## UROD Uroporphyrinogen decarboxylase, Chlorocebus sabaeus

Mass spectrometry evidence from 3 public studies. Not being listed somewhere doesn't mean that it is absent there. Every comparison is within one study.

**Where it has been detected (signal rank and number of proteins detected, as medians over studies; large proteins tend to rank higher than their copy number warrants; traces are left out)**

• Vero E6 cells (Chlorocebus sabaeus with Severe acute respiratory syndrome coronavirus 2) [no. 1900 of 5300 (2 studies, 1600 to 2100)]
• COS-7 cells [no. 2300 of 7900 (1 study)]
• Vero E6 cells [no. 2100 of 6100 (1 study)]